## Protein abundance in clonal and parental mouse fibroblast lines of differing ploidy and aneuploidy [1-396 of 7937]

Mouse fibroblasts were expanded as monoclonal lines that differ in overall ploidy and in gains or losses of whole or partial autosomes, and were profiled together with the parental fibroblasts. Aneuploidy changes the number of copies of many genes at once. The study asks whether cells buffer these copy-number changes at the RNA and protein level, a form of autosomal dosage compensation. This page pools all lines to show what the fibroblast proteome contains overall.

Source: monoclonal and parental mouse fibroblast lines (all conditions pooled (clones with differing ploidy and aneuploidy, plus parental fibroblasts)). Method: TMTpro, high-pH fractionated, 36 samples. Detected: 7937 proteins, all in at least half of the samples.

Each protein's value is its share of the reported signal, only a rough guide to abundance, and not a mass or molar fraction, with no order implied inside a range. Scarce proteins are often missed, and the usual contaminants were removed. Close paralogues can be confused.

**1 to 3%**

| gene | accession | name |
| --- | --- | --- |
| Ahnak | E9Q616 | submitted name: AHNAK nucleoprotein (desmoyokin) |
| Plec | Q9QXS1 | Plectin |

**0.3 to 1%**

| symbol | accession | protein |
| --- | --- | --- |
| Actb | Q3UGS0 | Actin, cytoplasmic 1 |
| Actg1 | P63260 | Actin, cytoplasmic 2 |
| Actn1 | Q7TPR4 | Alpha-actinin-1 |
| Col12a1 | Q60847 | Collagen alpha-1(XII) chain |
| Col1a1 | P11087 | Collagen alpha-1(I) chain |
| Dync1h1 | Q9JHU4 | Cytoplasmic dynein 1 heavy chain 1 |
| Flna | B9EKP5 | submitted name: Filamin, alpha |
| Flnb | Q80X90 | Filamin-B |
| Hspa5 | P20029 | Endoplasmic reticulum chaperone BiP |
| Lmna | P48678 | Prelamin-A/C |
| Lrp1 | A0A0R4J0I9 | submitted name: Low density lipoprotein receptor-related protein 1 |
| Myh9 | Q8VDD5 | Myosin-9 |
| Tln1 | Q80TM2 | submitted name: MKIAA1027 protein |
| Vim | Q3TFD9 | Vimentin |

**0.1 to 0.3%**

| gene name | accession | protein name |
| --- | --- | --- |
| Aco2 | Q99KI0 | Aconitate hydratase, mitochondrial |
| Actn4 | Q3ULT2 | Alpha-actinin-4 |
| Aldh1l2 | Q8K009 | Mitochondrial 10-formyltetrahydrofolate dehydrogenase |
| Aldoa | P05064 | Fructose-bisphosphate aldolase A |
| Anxa1 | B7STB7 | Annexin |
| Anxa2 | Q542G9 | Annexin |
| Anxa6 | Q3UDK4 | Annexin |
| Atp2a2 | O55143 | Sarcoplasmic/endoplasmic reticulum calcium ATPase 2 |
| Atp5f1a | Q03265 | ATP synthase F(1) complex subunit alpha, mitochondrial |
| Atp5f1b | P56480 | ATP synthase F(1) complex catalytic subunit beta, mitochondrial |
| Cald1 | E9QA15 | submitted name: Caldesmon 1 |
| Calr | B2MWM9 | Calreticulin |
| Cct8 | Q6A0F1 | T-complex protein 1 subunit theta |
| Ckap4 | Q8BMK4 | Cytoskeleton-associated protein 4 |
| Cltc | Q5SXR6 | Clathrin heavy chain |
| Col1a2 | Q3TU64 | Fibrillar collagen NC1 domain-containing protein |
| Col3a1 | Q5DTG2 | submitted name: MKIAA4231 protein |
| Col6a3 | E9PWQ3 | submitted name: Collagen, type VI, alpha 3 |
| Copa | Q8BTF0 | Coatomer subunit alpha |
| Ddx3x | B7ZWF1 | RNA helicase |
| Ddx5 | Q3V0Z8 | Probable ATP-dependent RNA helicase DDX5 |
| Eef1a1 | P10126 | Elongation factor 1-alpha 1 |
| Eef2 | P58252 | Elongation factor 2 |
| EG433182 | Q5FW97 | Alpha-enolase |
| Eif3a | P23116 | Eukaryotic translation initiation factor 3 subunit A |
| Epb41l2 | O70318 | Band 4.1-like protein 2 |
| Eprs1 | Q8CGC7 | Bifunctional glutamate/proline--tRNA ligase |
| Fasn | P19096 | Fatty acid synthase |
| Fbn1 | Q61554 | Fibrillin-1 |
| Fn1 | A0A087WR50 | Fibronectin |
| Ganab | A1A4T2 | submitted name: Alpha glucosidase 2 alpha neutral subunit |
| Gapdh | D2KHZ9 | Glyceraldehyde-3-phosphate dehydrogenase |
| Gcn1 | E9PVA8 | Stalled ribosome sensor GCN1 |
| Glg1 | Q53WR6 | Golgi apparatus protein 1 |
| Glud1 | P26443 | Glutamate dehydrogenase 1, mitochondrial |
| Golgb1 | E9PVZ8 | submitted name: Golgi autoantigen, golgin subfamily b, macrogolgin 1 |
| Gsn | Q6PAC1 | Gelsolin |
| H1f3 | Q3U292 | H15 domain-containing protein |
| H2bc14 | B2RTK3 | Histone H2B |
| H2bc9 | Q64478 | Histone H2B type 1-H |
| H3c14 | A0A1W2P768 | Histone H3.2 |
| Hdlbp | Q3V1M8 | Vigilin |
| Hist2h4 | B2RTM0 | Histone H4 |
| Hnrnpa2b1 | O88569 | Heterogeneous nuclear ribonucleoproteins A2/B1 |
| Hnrnpk | B2M1R6 | Heterogeneous nuclear ribonucleoprotein K |
| Hnrnpm | Q9D0E1 | Heterogeneous nuclear ribonucleoprotein M |
| Hnrnpu | Q8VEK3 | Heterogeneous nuclear ribonucleoprotein U |
| Hsp90ab1 | P11499 | Heat shock protein HSP 90-beta |
| Hsp90b1 | Q3UAD6 | Endoplasmin |
| Hspa4 | Q571M2 | Heat shock 70 kDa protein 4 |
| Hspa8 | P63017 | Heat shock cognate 71 kDa protein |
| Hspa9 | P38647 | Stress-70 protein, mitochondrial |
| Hspd1 | P63038 | 60 kDa heat shock protein, mitochondrial |
| Iars1 | Q8BU30 | Isoleucine--tRNA ligase, cytoplasmic |
| Immt | Q8CAQ8 | MICOS complex subunit Mic60 |
| Iqgap1 | Q9JKF1 | Ras GTPase-activating-like protein IQGAP1 |
| Lgals1 | P16045 | Galectin-1 |
| Lmnb1 | P14733 | Lamin-B1 |
| Lrpprc | Q6PB66 | Leucine-rich PPR motif-containing protein, mitochondrial |
| Map4 | P27546 | Microtubule-associated protein 4 |
| Mdh2 | P08249 | Malate dehydrogenase, mitochondrial |
| Msn | P26041 | Moesin |
| Mybbp1a | Q7TPV4 | Myb-binding protein 1A |
| Myh10 | Q3UH59 | submitted name: Myosin, heavy polypeptide 10, non-muscle |
| Myo1c | Q9WTI7 | Unconventional myosin-Ic |
| Myof | A0A286YDF5 | submitted name: Myoferlin |
| Ncl | P09405 | Nucleolin |
| Nme1nme2 | E9PZF0 | Nucleoside diphosphate kinase |
| Npm1 | Q61937 | Nucleophosmin |
| P4hb | P09103 | Protein disulfide-isomerase |
| Pabpc1 | P29341 | Polyadenylate-binding protein 1 |
| Pdia3 | P27773 | Protein disulfide-isomerase A3 |
| Pdia4 | A0A0R4J0Z1 | Protein disulfide-isomerase A4 |
| Pgk1 | P09411 | Phosphoglycerate kinase 1 |
| Pkm | P52480 | Pyruvate kinase PKM |
| Ppia | P17742 | Peptidyl-prolyl cis-trans isomerase A |
| Ppib | Q9DCY1 | Peptidyl-prolyl cis-trans isomerase |
| Prpf8 | Q99PV0 | Pre-mRNA-processing-splicing factor 8 |
| Rpl3 | P27659 | Large ribosomal subunit protein uL3 |
| Rpl4 | Q9D8E6 | Large ribosomal subunit protein uL4 |
| Rpl7 | Q3UBI6 | Large ribosomal subunit protein uL30 |
| Rpn1 | Q91YQ5 | Dolichyl-diphosphooligosaccharide--protein glycosyltransferase subunit 1 |
| Rps3 | P62908 | Small ribosomal subunit protein uS3 |
| Rps3a | P97351 | Small ribosomal subunit protein eS1 |
| Rps4x | Q545X8 | 40S ribosomal protein S4 |
| Rrbp1 | A2AVJ7 | submitted name: Ribosome binding protein 1 |
| Serpinh1 | P19324 | Serpin H1 |
| Snd1 | Q3TW51 | Staphylococcal nuclease domain-containing protein |
| Snrnp200 | Q6P4T2 | U5 small nuclear ribonucleoprotein 200 kDa helicase |
| Sptan1 | A3KGU7 | submitted name: Spectrin alpha, non-erythrocytic 1 |
| Sptbn1 | Q62261 | Spectrin beta chain, non-erythrocytic 1 |
| Tagln | P37804 | Transgelin |
| Thbs1 | Q80YQ1 | submitted name: Thrombospondin 1 |
| Top2b | Q64511 | DNA topoisomerase 2-beta |
| Tpm1 | F8WID5 | Tropomyosin alpha-1 chain |
| Tpr | F6ZDS4 | Nucleoprotein TPR |
| Tuba1a | P68369 | Tubulin alpha-1A chain |
| Tuba1c | Q3TIZ0 | Tubulin alpha chain |
| Uba1 | A0A1S6GWH5 | E1 ubiquitin-activating enzyme |
| Uggt1 | Q6P5E4 | UDP-glucose:glycoprotein glucosyltransferase 1 |
| Utrn | E9Q6R7 | submitted name: Utrophin |
| Vcl | Q64727 | Vinculin |
| Vcp | Q01853 | Transitional endoplasmic reticulum ATPase |

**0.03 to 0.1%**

| gene | protein id | name |
| --- | --- | --- |
| Aars1 | Q8BGQ7 | Alanine--tRNA ligase, cytoplasmic |
| Acadvl | P50544 | Very long-chain specific acyl-CoA dehydrogenase, mitochondrial |
| Acat1 | Q8QZT1 | Acetyl-CoA acetyltransferase, mitochondrial |
| Acly | Q3V117 | ATP-citrate synthase |
| Acta2 | P62737 | Actin, aortic smooth muscle |
| Actr3 | Q3TGW0 | Actin-related protein 3 |
| Ahcy | P50247 | Adenosylhomocysteinase |
| Ahnak2 | A0A7N9VR94 | submitted name: AHNAK nucleoprotein 2 |
| Akap12 | B2RRE0 | submitted name: A kinase (PRKA) anchor protein (Gravin) 12 |
| Aldh18a1 | Q9Z110 | Delta-1-pyrroline-5-carboxylate synthase |
| Aldh2 | P47738 | Aldehyde dehydrogenase, mitochondrial |
| Anxa3 | O35639 | Annexin A3 |
| Anxa5 | P48036 | Annexin A5 |
| Anxa8 | O35640 | Annexin A8 |
| Ap1b1 | O35643 | AP-1 complex subunit beta-1 |
| Ap2a1 | P17426 | AP-2 complex subunit alpha-1 |
| Ap2m1 | Q5FWI9 | AP-2 complex subunit mu |
| Arcn1 | Q5XJY5 | Coatomer subunit delta |
| Arpc2 | Q9CVB6 | Actin-related protein 2/3 complex subunit 2 |
| Asns | Q3TIA9 | Asparagine synthetase [glutamine-hydrolyzing] |
| Asph | Q8BSY0 | Aspartyl/asparaginyl beta-hydroxylase |
| Atic | Q9CWJ9 | Bifunctional purine biosynthesis protein ATIC |
| Atp1a1 | Q8VDN2 | Sodium/potassium-transporting ATPase subunit alpha-1 |
| Atp5f1c | Q3UD06 | ATP synthase subunit gamma |
| Bzw1 | A0A087WQS2 | submitted name: Basic leucine zipper and W2 domains 1 |
| Cad | B2RQC6 | Multifunctional protein CAD |
| Calm2 | P0DP27 | Calmodulin-2 |
| Calu | Q3TUF3 | Calumenin |
| Cand1 | Q6ZQ38 | Cullin-associated NEDD8-dissociated protein 1 |
| Canx | Q3TXE5 | Calnexin |
| Cap1 | P40124 | Adenylyl cyclase-associated protein 1 |
| Capn2 | O08529 | Calpain-2 catalytic subunit |
| Capzb | Q923G3 | F-actin-capping protein subunit beta |
| Cavin1 | O54724 | Caveolae-associated protein 1 |
| Cct2 | P80314 | T-complex protein 1 subunit beta |
| Cct3 | Q3U4U6 | T-complex protein 1 subunit gamma |
| Cct4 | P80315 | T-complex protein 1 subunit delta |
| Cct5 | P80316 | T-complex protein 1 subunit epsilon |
| Cct6a | Q3TI05 | T-complex protein 1 subunit zeta |
| Cct7 | Q3THH8 | T-complex protein 1 subunit eta |
| Cfl1 | P18760 | Cofilin-1 |
| Chd4 | Q6PDQ2 | Chromodomain-helicase-DNA-binding protein 4 |
| Ckap5 | A2AGT5 | Cytoskeleton-associated protein 5 |
| Cnn2 | Q08093 | Calponin-2 |
| Col14a1 | B7ZNH7 | submitted name: Collagen, type XIV, alpha 1 |
| Col5a1 | B1AWB9 | submitted name: Collagen, type V, alpha 1 |
| Col5a2 | Q3U962 | Collagen alpha-2(V) chain |
| Col6a1 | Q04857 | Collagen alpha-1(VI) chain |
| Col6a2 | Q02788 | Collagen alpha-2(VI) chain |
| Copb1 | Q9JIF7 | Coatomer subunit beta |
| Copb2 | O55029 | Coatomer subunit beta' |
| Copg1 | Q9QZE5 | Coatomer subunit gamma-1 |
| Cs | Q9CZU6 | Citrate synthase, mitochondrial |
| Csde1 | Q3U1S6 | Cold shock domain-containing protein E1 |
| Ctnna1 | Q3TGQ3 | Catenin alpha-1 |
| Ctnnb1 | Q02248 | Catenin beta-1 |
| Ctnnd1 | E9Q8Z8 | submitted name: Catenin (cadherin associated protein), delta 1 |
| Ctsd | Q3TWR6 | Cathepsin D |
| Cttn | Q60598 | Src substrate cortactin |
| Cyb5r3 | Q9DCN2 | NADH-cytochrome b5 reductase 3 |
| Dars1 | Q3TF87 | Aspartate--tRNA ligase, cytoplasmic |
| Ddb1 | Q3U1J4 | DNA damage-binding protein 1 |
| Ddost | O54734 | Dolichyl-diphosphooligosaccharide--protein glycosyltransferase 48 kDa subunit |
| Ddx1 | Q91VR5 | ATP-dependent RNA helicase DDX1 |
| Ddx17 | Q3U741 | RNA helicase |
| Ddx21 | Q9JIK5 | Nucleolar RNA helicase 2 |
| Ddx39b | A0A1S6GWH2 | Spliceosome RNA helicase DDX39B |
| Dhx9 | A0A087WPL5 | RNA helicase |
| Dld | O08749 | Dihydrolipoyl dehydrogenase, mitochondrial |
| Dnajc13 | D4AFX7 | submitted name: DnaJ heat shock protein family (Hsp40) member C13 |
| Dpysl2 | O08553 | Dihydropyrimidinase-related protein 2 |
| Dpysl3 | E9PWE8 | submitted name: Dihydropyrimidinase-like 3 |
| Eea1 | Q8BL66 | Early endosome antigen 1 |
| Eef1d | A0A0R4J1E2 | Elongation factor 1-delta |
| Eef1g | Q4FZK2 | Elongation factor 1-gamma |
| Eftud2 | Q6A0E3 | 116 kDa U5 small nuclear ribonucleoprotein component |
| Ehd2 | Q8BH64 | EH domain-containing protein 2 |
| Eif2s1 | Q6ZWX6 | Eukaryotic translation initiation factor 2 subunit 1 |
| Eif2s3x | Q3UIJ2 | protein-synthesizing GTPase |
| Eif3b | Q8CIJ3 | Eukaryotic translation initiation factor 3 subunit B |
| Eif3c | Q8R1B4 | Eukaryotic translation initiation factor 3 subunit C |
| Eif3l | Q8QZY1 | Eukaryotic translation initiation factor 3 subunit L |
| Eif4a1 | Q5F2A7 | ATP-dependent RNA helicase |
| Eif4g1 | Q6NZJ6 | Eukaryotic translation initiation factor 4 gamma 1 |
| Eif4g2 | A0JNY7 | Eukaryotic translation initiation factor 4 gamma 2 |
| Eif5a | P63242 | Eukaryotic translation initiation factor 5A-1 |
| Eif5b | Q05D44 | Eukaryotic translation initiation factor 5B |
| Ephx1 | Q9D379 | Epoxide hydrolase 1 |
| Erp44 | Q9D1Q6 | Endoplasmic reticulum resident protein 44 |
| Esyt1 | Q3U7R1 | Extended synaptotagmin-1 |
| FAM120A | Q6A0A9 | Constitutive coactivator of PPAR-gamma-like protein 1 |
| Farsb | Q9WUA2 | Phenylalanine--tRNA ligase beta subunit |
| Fkbp10 | Q61576 | Peptidyl-prolyl cis-trans isomerase FKBP10 |
| Fkbp9 | Q9Z247 | Peptidyl-prolyl cis-trans isomerase FKBP9 |
| Fscn1 | Q61553 | Fascin |
| Gars1 | Q9CZD3 | Glycine--tRNA ligase |
| Gdi2 | Q61598 | Rab GDP dissociation inhibitor beta |
| Got2 | P05202 | Aspartate aminotransferase, mitochondrial |
| Gpi | P06745 | Glucose-6-phosphate isomerase |
| H1f5 | Q1WWK3 | submitted name: Hist1h1b protein |
| Hadha | Q8BMS1 | Trifunctional enzyme subunit alpha, mitochondrial |
| Hk1 | P17710 | Hexokinase-1 |
| Hnrnpa1 | Q3UK83 | RRM domain-containing protein |
| Hnrnpa3 | Q5FB19 | submitted name: Heterogeneous nuclear ribonucleoprotein A3 |
| Hnrnpab | Q544Z3 | submitted name: S1 protein D2 |
| Hnrnpf | Q9Z2X1 | Heterogeneous nuclear ribonucleoprotein F |
| Hnrnph1 | Q8C2Q7 | submitted name: Heterogeneous nuclear ribonucleoprotein H1 |
| Hnrnpl | G5E924 | submitted name: Heterogeneous nuclear ribonucleoprotein L |
| Hnrnpul2 | Q00PI9 | Heterogeneous nuclear ribonucleoprotein U-like protein 2 |
| Hp1bp3 | Q3TEA8 | Heterochromatin protein 1-binding protein 3 |
| Hsp90aa1 | P07901 | Heat shock protein HSP 90-alpha |
| Hspe1 | Q4KL76 | 10 kDa heat shock protein, mitochondrial |
| Hspg2 | E9PZ16 | submitted name: Perlecan (heparan sulfate proteoglycan 2) |
| Hyou1 | Q9JKR6 | Hypoxia up-regulated protein 1 |
| Idh1 | Q8C338 | Isocitrate dehydrogenase |
| Idh2 | P54071 | Isocitrate dehydrogenase [NADP], mitochondrial |
| Igf2r | B7ZWC4 | submitted name: Insulin-like growth factor 2 receptor |
| Ilf3 | A0A1L1STE4 | submitted name: Interleukin enhancer binding factor 3 |
| Impdh2 | Q3U9N8 | Inosine-5'-monophosphate dehydrogenase |
| Ipo5 | Q8BKC5 | Importin-5 |
| Itga5 | P11688 | Integrin alpha-5 |
| Itgav | P43406 | Integrin alpha-V |
| Itgb1 | P09055 | Integrin beta-1 |
| Itpr3 | P70227 | Inositol 1,4,5-trisphosphate-gated calcium channel ITPR3 |
| Kars1 | Q8C1V4 | Lysine--tRNA ligase |
| Khsrp | Q3U0V1 | Far upstream element-binding protein 2 |
| Kif5b | Q61768 | Kinesin-1 heavy chain |
| Kpnb1 | P70168 | Importin subunit beta-1 |
| Ktn1 | F8VQC7 | submitted name: Kinectin 1 |
| Lamb1 | E9QN70 | submitted name: Laminin B1 |
| Lars1 | Q8BMJ2 | Leucine--tRNA ligase, cytoplasmic |
| Ldha | A0A1B0GSX0 | L-lactate dehydrogenase |
| Lgals3 | P16110 | Galectin-3 |
| Lima1 | Q9ERG0 | LIM domain and actin-binding protein 1 |
| Lonp1 | Q8CGK3 | Lon protease homolog, mitochondrial |
| Lrrc59 | Q922Q8 | Leucine-rich repeat-containing protein 59 |
| Macf1 | B1ARU4 | submitted name: Microtubule-actin crosslinking factor 1 |
| Man2a1 | P27046 | Alpha-mannosidase 2 |
| Map1b | P14873 | Microtubule-associated protein 1B |
| Matr3 | Q6ZQ61 | submitted name: MKIAA0723 protein |
| Mia3 | A0A0R4J2D3 | submitted name: MIA SH3 domain ER export factor 3 |
| Mprip | Q5SWZ5 | submitted name: Myosin phosphatase Rho interacting protein |
| Mrc2 | Q64449 | C-type mannose receptor 2 |
| Mthfd1 | Q922D8 | C-1-tetrahydrofolate synthase, cytoplasmic |
| Mthfd1l | Q3V3R1 | Monofunctional C1-tetrahydrofolate synthase, mitochondrial |
| Mvp | E9Q3X0 | Major vault protein |
| Myl6 | Q60605 | Myosin light polypeptide 6 |
| Myo1b | Q7TQD7 | submitted name: Myo1b protein |
| Nars1 | Q8BP47 | Asparagine--tRNA ligase, cytoplasmic |
| Ncam1 | A0A0A6YY91 | submitted name: Neural cell adhesion molecule 1 |
| Ndufs1 | Q91VD9 | NADH-ubiquinone oxidoreductase 75 kDa subunit, mitochondrial |
| Nedd4 | B2RSC8 | E3 ubiquitin-protein ligase |
| Niban2 | Q8R1F1 | Protein Niban 2 |
| Nnt | Q61941 | NAD(P) transhydrogenase, mitochondrial |
| Nono | Q3TF40 | RRM domain-containing protein |
| Nop56 | Q9D6Z1 | Nucleolar protein 56 |
| Npepps | Q11011 | Puromycin-sensitive aminopeptidase |
| Nsf | P46460 | Vesicle-fusing ATPase |
| Numa1 | E9Q7G0 | Nuclear mitotic apparatus protein 1 |
| Oat | P29758 | Ornithine aminotransferase, mitochondrial |
| Ogdh | Q60597 | 2-oxoglutarate dehydrogenase complex component E1 |
| P3h1 | A6PW84 | procollagen-proline 3-dioxygenase |
| P4ha1 | Q3UF16 | Prolyl 4-hydroxylase subunit alpha-1 |
| Pa2g4 | P50580 | Proliferation-associated protein 2G4 |
| Pcbp1 | P60335 | Poly(rC)-binding protein 1 |
| Pck2 | A0A0R4J0G0 | phosphoenolpyruvate carboxykinase (GTP) |
| Pdcd6ip | Q9WU78 | Programmed cell death 6-interacting protein |
| Pdia6 | Q3TJL8 | Protein disulfide-isomerase A6 |
| Pfn1 | P62962 | Profilin-1 |
| Pgam1 | Q3U7Z6 | Phosphoglycerate mutase |
| Phb1 | P67778 | Prohibitin 1 |
| Phb2 | O35129 | Prohibitin-2 |
| Phgdh | Q61753 | D-3-phosphoglycerate dehydrogenase |
| Pitrm1 | Q8K411 | Presequence protease, mitochondrial |
| Plod2 | E9Q718 | procollagen-lysine 5-dioxygenase |
| Plod3 | Q9R0E1 | Multifunctional procollagen lysine hydroxylase and glycosyltransferase LH3 |
| Pls3 | B1AX58 | Plastin-3 |
| Ppfibp1 | Q3U417 | SAM domain-containing protein |
| Ppp1r12a | Q9DBR7 | Protein phosphatase 1 regulatory subunit 12A |
| Prdx1 | P35700 | Peroxiredoxin-1 |
| Prep | Q9QUR6 | Prolyl endopeptidase |
| Prrc2c | Q3TLH4 | Protein PRRC2C |
| Psap | Q3TWL8 | Prosaposin |
| Psat1 | Q3ULZ3 | Phosphoserine aminotransferase |
| Psmc1 | Q542I9 | AAA+ ATPase domain-containing protein |
| Psmc2 | P46471 | 26S proteasome regulatory subunit 7 |
| Psmd11 | Q5BKQ9 | 26S proteasome non-ATPase regulatory subunit 11 |
| Psmd2 | Q3TI61 | 26S proteasome non-ATPase regulatory subunit 2 |
| Psmd3 | P14685 | 26S proteasome non-ATPase regulatory subunit 3 |
| Ptbp1 | P17225 | Polypyrimidine tract-binding protein 1 |
| Ptk7 | Q8BKG3 | Inactive tyrosine-protein kinase 7 |
| Q3THJ6 | Q3THJ6 | Large ribosomal subunit protein uL16 |
| Rab1a | Q5SW88 | Ras-related protein Rab-1A |
| Rab7a | P51150 | Ras-related protein Rab-7a |
| Rack1 | P68040 | Small ribosomal subunit protein RACK1 |
| Ranbp2 | Q9ERU9 | E3 SUMO-protein ligase RanBP2 |
| Rars1 | Q9D0I9 | Arginine--tRNA ligase, cytoplasmic |
| Rcn1 | Q05186 | Reticulocalbin-1 |
| Rdx | P26043 | Radixin |
| Rock2 | F8VPK5 | Rho-associated protein kinase |
| Rpl10a | Q5XJF6 | Ribosomal protein |
| Rpl13a | Q5M9M0 | Large ribosomal subunit protein uL13 |
| Rpl19 | P84099 | Large ribosomal subunit protein eL19 |
| Rpl23 | P62830 | Large ribosomal subunit protein uL14 |
| Rpl23a | P62751 | Large ribosomal subunit protein uL23 |
| Rpl5 | Q3TKR5 | Large ribosomal subunit protein uL18 |
| Rpl6 | P47911 | Large ribosomal subunit protein eL6 |
| Rpl7a | Q80UT7 | 60S ribosomal protein L7a |
| Rpl8 | P62918 | Large ribosomal subunit protein uL2 |
| Rplp0 | Q5FWB6 | 60S acidic ribosomal protein P0 |
| Rplp2 | P99027 | Large ribosomal subunit protein P2 |
| Rpn2 | Q3U505 | Dolichyl-diphosphooligosaccharide--protein glycosyltransferase subunit 2 |
| Rps11 | Q9DB79 | Small ribosomal subunit protein uS17 |
| Rps13 | Q5BLJ7 | Small ribosomal subunit protein uS15 |
| Rps16 | P14131 | Small ribosomal subunit protein uS9 |
| Rps18-ps6 | F6YVP7 | Small ribosomal subunit protein uS13 |
| Rps19 | Q9CZX8 | Small ribosomal subunit protein eS19 |
| Rps2 | Q3TL20 | Small ribosomal subunit protein uS5 |
| Rps27a | Q642L7 | Ubiquitin-ribosomal protein eS31 fusion protein |
| Rps9 | Q6ZWN5 | Small ribosomal subunit protein uS4 |
| Rpsa | B2CY77 | 40S ribosomal protein SA |
| Rtcb | Q99LF4 | RNA-splicing ligase RtcB homolog |
| Rtn4 | Q99P72 | Reticulon-4 |
| Sdha | Q8K2B3 | Succinate dehydrogenase [ubiquinone] flavoprotein subunit, mitochondrial |
| Sec23a | Q01405 | Protein transport protein Sec23A |
| Sec31a | Q3UPL0 | Protein transport protein Sec31A |
| Septin2 | E9Q3V6 | Septin-2 |
| Septin7 | E9Q1G8 | Septin |
| Septin9 | Q80UG5 | Septin-9 |
| Serbp1 | Q9CY58 | SERPINE1 mRNA-binding protein 1 |
| Serpinb6a | F8WIV2 | Serpin B6 |
| Sf3b1 | G5E866 | submitted name: Splicing factor 3b, subunit 1 |
| Sf3b2 | Q3UJB0 | Splicing factor 3B subunit 2 |
| Sf3b3 | B2RSV4 | Splicing factor 3B subunit 3 |
| Sfpq | A0A991ENV6 | submitted name: Splicing factor proline/glutamine rich (polypyrimidine tract binding protein associated) |
| Shmt2 | Q9CZN7 | Serine hydroxymethyltransferase, mitochondrial |
| Slc25a3 | G5E902 | Solute carrier family 25 member 3 |
| Slc25a4 | P48962 | ADP/ATP translocase 1 |
| Slc25a5 | P51881 | ADP/ATP translocase 2 |
| Smarca5 | Q91ZW3 | SWI/SNF-related matrix-associated actin-dependent regulator of chromatin subfamily A member 5 |
| Smc1a | Q9CU62 | Structural maintenance of chromosomes protein 1A |
| Smc3 | Q1HL32 | Structural maintenance of chromosomes protein |
| Ssb | Q3TG93 | Lupus La protein |
| Stip1 | Q3THQ5 | Stress-induced-phosphoprotein 1 |
| Stt3a | A0A1S6GWK0 | Dolichyl-diphosphooligosaccharide--protein glycosyltransferase subunit STT3A |
| Sucla2 | Q3UCC6 | Succinate-CoA ligase subunit beta |
| Supt16 | G3X956 | FACT complex subunit |
| Syncrip | Q7TMK9 | Heterogeneous nuclear ribonucleoprotein Q |
| Tagln2 | Q9WVA4 | Transgelin-2 |
| Taldo1 | A0A1B0GR11 | Transaldolase |
| Tars1 | Q9D0R2 | Threonine--tRNA ligase 1, cytoplasmic |
| Tcp1 | P11983 | T-complex protein 1 subunit alpha |
| Thrap3 | Q569Z6 | Thyroid hormone receptor-associated protein 3 |
| Tkt | P40142 | Transketolase |
| Tln2 | A0A1L1SQ51 | submitted name: Talin 2 |
| Tnks1bp1 | B9EKJ7 | submitted name: Tankyrase 1 binding protein 1 |
| Tomm70a | Q80TT4 | submitted name: MKIAA0719 protein |
| Tpi1 | P17751 | Triosephosphate isomerase |
| Tpm2 | P58774 | Tropomyosin beta chain |
| Tpm4 | Q6IRU2 | Tropomyosin alpha-4 chain |
| Tpp2 | Q3TW28 | Tripeptidyl-peptidase 2 |
| Trap1 | Q3TK29 | Histidine kinase/HSP90-like ATPase domain-containing protein |
| Trim28 | Q5EBP9 | submitted name: Tripartite motif-containing 28 |
| Tubb4b | P68372 | Tubulin beta-4B chain |
| Tufm | Q8BFR5 | Elongation factor Tu, mitochondrial |
| Txndc5 | Q91W90 | Thioredoxin domain-containing protein 5 |
| Upf1 | Q9EPU0 | Regulator of nonsense transcripts 1 |
| Uqcrc2 | Q9DB77 | Cytochrome b-c1 complex subunit 2, mitochondrial |
| Usp9x | P70398 | Ubiquitin carboxyl-terminal hydrolase 9X |
| Vars1 | Q790I0 | Valine--tRNA ligase |
| Vdac1 | Q60932 | Non-selective voltage-gated ion channel VDAC1 |
| Vdac2 | G3UX26 | Voltage-dependent anion-selective channel protein 2 |
| Wdr1 | Q80ZI9 | submitted name: WD repeat domain 1 |
| Yars1 | A2A7S7 | Tyrosine--tRNA ligase |
| Ywhae | P62259 | 14-3-3 protein epsilon |
| Ywhag | A8IP69 | 14-3-3 protein gamma |
| Ywhaz | P63101 | 14-3-3 protein zeta/delta |

The most abundant proteins are typical of fibroblasts: intermediate filament and actin-network proteins such as vimentin, plectin, AHNAK, filamins and non-muscle myosin-9, along with fibrillar and associated collagens (types I, VI and XII). Collagen-folding machinery of the endoplasmic reticulum is also prominent, including BiP, endoplasmin, the collagen chaperone serpin H1 and protein disulfide-isomerase. Because clones with different chromosome copy numbers are pooled, line-specific differences are averaged out here.